8-Amino-7-oxononanoic acid

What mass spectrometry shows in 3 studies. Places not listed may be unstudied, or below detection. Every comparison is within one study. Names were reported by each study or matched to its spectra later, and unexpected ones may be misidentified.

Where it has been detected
- feces (Mus musculus); 1 study
- urine (Rattus norvegicus); 1 study
- cultured cells (Trypanosoma brucei brucei); 1 study

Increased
- feces of female C57BL/6J mice bearing subcutaneous tumors; grain-based chow vs low-fiber purified diet, both with anti-PD-1: 13× (n=6)